HN1L Hematological and neurological expressed 1-like protein in Homo sapiens [A6NGP5]

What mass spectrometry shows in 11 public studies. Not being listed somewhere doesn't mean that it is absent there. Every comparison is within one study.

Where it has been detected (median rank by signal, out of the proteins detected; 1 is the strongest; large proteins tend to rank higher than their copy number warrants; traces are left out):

* SQ20B cells	no. 750 of 3200 (1 study)
* mature monocyte-derived dendritic cells	no. 1000 of 3800 (1 study)
* monocyte-derived mature dendritic cells	no. 1100 of 3900 (1 study)
* mature monocyte-derived dendritic cells (Homo sapiens with human herpesvirus 2)	no. 1100 of 3800 (1 study)
* mature monocyte-derived dendritic cells (Homo sapiens with human herpesvirus 1)	no. 1100 of 3800 (1 study)
* monocyte-derived mature dendritic cells (Homo sapiens with Human alphaherpesvirus 1)	no. 1200 of 3900 (1 study)
* JSQ-3 cells	no. 1100 of 3300 (1 study)
* monocyte-derived mature dendritic cells (Homo sapiens with Human alphaherpesvirus 2)	no. 1200 of 3900 (1 study)
* SCC61 cells	no. 1400 of 3300 (1 study)
* gingiva	no. 970 of 1400 (1 study)

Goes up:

* human CRL-1620 brain cancer cells; Plasmax vs DMEM culture medium: 1.7× (n=3)

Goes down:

* human Ff-I01 iPSCs differentiated into hepatocyte-like cells in 2D culture; day 7 of differentiation vs day 0 iPSCs: 3.3× (n=3)
* human Ff-I01 iPSCs differentiated into hepatocyte-like cells in 2D culture; day 9 of differentiation vs day 0 iPSCs: 3.8× (n=3)
* human Ff-I01 iPSCs differentiated into hepatocyte-like cells in 2D culture; day 11 of differentiation vs day 0 iPSCs: 3.4× (n=3)
* human Ff-I01 iPSCs differentiated into hepatocyte-like cells in 2D culture; day 13 of differentiation vs day 0 iPSCs: 3.5× (n=3); this study has 2 more such comparisons
* pancreatic cells differentiated in vitro from human embryonic stem cell line HUES8; day 59 duct-like organoids vs day 13 pancreatic progenitors: 1.5× (n=3)

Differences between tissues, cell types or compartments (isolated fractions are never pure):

* Homo sapiens CD4+ T cells; nucleus vs cytosol, resting cells: 3.9× lower (n=3)
* Homo sapiens CD4+ T cells; membrane/organelle fraction vs cytosol, resting cells: 3.2× lower (n=3)

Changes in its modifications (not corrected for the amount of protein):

* S116 phosphorylation (H3BU16): human coronary artery endothelial cells in culture; VEGFA (15 min) vs untreated: quantified only in VEGFA 15 min (n=4)
* S116 phosphorylation (H3BU16): human RPE-1 retinal pigment epithelial cells; DYRK1A(WT)-SFB overexpression vs parental: 2× lower (n=4)
* S116 phosphorylation (H3BU16): human RPE-1 retinal pigment epithelial cells; kinase-dead DYRK1A(K188R)-SFB vs wild-type DYRK1A-SFB overexpression: 2.2× higher (n=4)
* S120 phosphorylation (A6NGP5): human pluripotent stem cells differentiating into cerebral organoids; 8 days vs 0 min of differentiation: 1.5× lower (n=4)
* S132 phosphorylation (A6NGP5): human pluripotent stem cells differentiating into cerebral organoids; 4 days vs 0 min of differentiation: 1.9× lower (n=4)
* S18 phosphorylation (A6NGP5): human HCT116 cells; Salmonella infection (2 h) vs uninfected: 2.4× lower (n=3)
* S18 phosphorylation (A6NGP5): human HCT116 cells; Salmonella infection for 2 h vs 30 min: 2.1× lower (n=3)
* S18 phosphorylation (A6NGP5): human pluripotent stem cells differentiating into cerebral organoids; 8 days vs 0 min of differentiation: 1.4× lower (n=4)
* S81 phosphorylation (H3BU16): human RPE-1 retinal pigment epithelial cells; kinase-dead DYRK1A(K188R)-SFB vs wild-type DYRK1A-SFB overexpression: 1.7× higher (n=4)
* T64 phosphorylation (A6NGP5): human pluripotent stem cells differentiating into cerebral organoids; 4 days vs 0 min of differentiation: 1.3× lower (n=4)
* T64 phosphorylation (A6NGP5): human pluripotent stem cells differentiating into cerebral organoids; 8 days vs 0 min of differentiation: 1.4× lower (n=4)